Flagellar motor switch protein FliM (fliM) in Pseudomonas aeruginosa [Q51465]

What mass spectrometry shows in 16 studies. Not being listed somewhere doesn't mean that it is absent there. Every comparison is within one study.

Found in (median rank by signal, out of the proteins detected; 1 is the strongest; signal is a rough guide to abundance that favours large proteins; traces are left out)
- cultured cells (Pseudomonas aeruginosa with Pseudomonas phage WCHPA-P1)	rank 1100 of 3400 (1 study)
- cultured cells	rank 1200 of 2800 (14 studies, middle half 900 to 1400)
- cultured cells (Pseudomonas aeruginosa with Pseudomonas phage phiKZ)	rank 1600 of 3000 (2 studies, 1400 to 1800)
- intracellular in epithelial cells (Pseudomonas aeruginosa with Homo sapiens)	rank 2700 of 4200 (1 study)

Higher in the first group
- hydrogen peroxide (2 h) vs untreated 2 h control, in Pseudomonas aeruginosa clinical isolate LESB58 grown in cation-adjusted Mueller-Hinton broth: 1.8-fold (n=4)

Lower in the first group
- oxaborole-resistant mutant 5 vs wild type, in Pseudomonas aeruginosa cultured in LB medium to early stationary phase: 1.7-fold (n=4)
- oxaborole-resistant mutant 7 vs wild type, in Pseudomonas aeruginosa cultured in LB medium to early stationary phase: 1.6-fold (n=4)
- oxaborole-resistant mutant 10 vs wild type, in Pseudomonas aeruginosa cultured in LB medium to early stationary phase: 1.8-fold (n=4)
- oxaborole-resistant mutant 11 vs wild type, in Pseudomonas aeruginosa cultured in LB medium to early stationary phase: 2.1-fold (n=4)